## EXOC7 Exocyst complex component 7 in Equus caballus

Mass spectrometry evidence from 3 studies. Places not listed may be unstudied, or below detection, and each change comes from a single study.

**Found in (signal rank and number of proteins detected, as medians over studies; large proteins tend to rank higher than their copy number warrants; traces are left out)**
myofibroblasts  no. 1400 of 3200 (1 study)
right atrium  no. 2300 of 4800 (1 study)
left atrium  no. 2400 of 4500 (1 study)
right ventricle  no. 2500 of 4600 (1 study)
left ventricle  no. 2700 of 4500 (1 study)
common digital extensor tendon  no. 2700 of 3800 (1 study)
deep digital flexor tendon  no. 2700 of 3900 (1 study)
superficial digital flexor tendon  no. 3200 of 4600 (1 study)